## CELE_R53.5 (Peroxiredoxin-like 2A) in Caenorhabditis elegans

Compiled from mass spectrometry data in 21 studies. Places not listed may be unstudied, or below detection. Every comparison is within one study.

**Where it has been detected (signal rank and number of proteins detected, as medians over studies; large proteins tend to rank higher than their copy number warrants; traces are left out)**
• whole worm: rank 170 of 1400 (1 study)
• dauer larva: rank 430 of 3100 (1 study)
• young adult: rank 1200 of 5200 (2 studies, 1000 to 1400)
• larva: rank 1100 of 3300 (1 study)
• intestine: rank 1100 of 2100 (1 study)
• whole organism: rank 1600 of 4100 (6 studies, 1400 to 2600)
• whole animal: rank 1800 of 5000 (3 studies, 1600 to 1900)
• whole body: rank 1900 of 5100 (4 studies, 1400 to 2400)
• gonad: rank 1500 of 2500 (1 study)
• adult worm: rank 1400 of 2100 (1 study)

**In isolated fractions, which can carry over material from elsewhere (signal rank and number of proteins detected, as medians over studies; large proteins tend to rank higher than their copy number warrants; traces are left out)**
• whole animal, polysomes: rank 560 of 2900 (1 study)
• whole-animal lysate, insoluble fraction: rank 790 of 2700 (1 study)
• whole animal, insoluble fraction: rank 1100 of 3900 (1 study)

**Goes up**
• adult day 10 vs adult day 1 — single whole adult Caenorhabditis elegans worms — 2.3-fold (n=10)
• GCN1 mutant vs wild type, young — polysome fraction of Caenorhabditis elegans — 1.6-fold (n=3)
• daf-2(e1370) vs wild type, both at day 15 of adulthood — whole adult C. elegans worms — 1.8-fold (n=4)
• adult day 12 vs adult day 2, both control RNAi — whole adult Caenorhabditis elegans worms fed E. coli HT115 — 1.7-fold (n=5)

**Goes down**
• L3 larvae (exiting dauer) vs dauer larvae — whole daf-2(e1370) mutant Caenorhabditis elegans larvae — 5.9-fold (n=3)
• added Sip1 vs no added chaperone — soluble fraction of lysate from non-synchronized hsp-17 deletion Caenorhabditis elegans heated at 37 °C — 1.7-fold (n=4)

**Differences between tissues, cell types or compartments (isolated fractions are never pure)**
• gonad vs intestine, single-worm tissue — Caenorhabditis elegans — 2.4-fold lower (n=6)
• gonad vs intestine, tissue pooled from five worms — Caenorhabditis elegans — 2.9-fold lower (n=4)
• gonad vs intestine — Caenorhabditis elegans — 5.9-fold lower (n=3)